Sister chromatid cohesion protein PDS5 homolog D (PDS5D) in Arabidopsis thaliana

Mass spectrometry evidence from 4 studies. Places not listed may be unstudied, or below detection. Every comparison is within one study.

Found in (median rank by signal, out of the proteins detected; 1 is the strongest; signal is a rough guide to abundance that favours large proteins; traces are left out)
• seed	no. 5200 of 7800 (1 study)
• whole plant	no. 6500 of 10000 (1 study)

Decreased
• seeds of Arabidopsis thaliana accession Cvi-0; imbibed (48 h) vs after-ripened seeds, monosomal fraction: 3.4x (n=3)

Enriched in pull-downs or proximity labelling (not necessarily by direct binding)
• biotin-labelled streptavidin pull-downs from transgenic Arabidopsis thaliana seedlings expressing nuclear TurboID-YFP; histone H2B-TurboID pull-down vs nuclear TurboID-YFP control: 7.4x (n=3)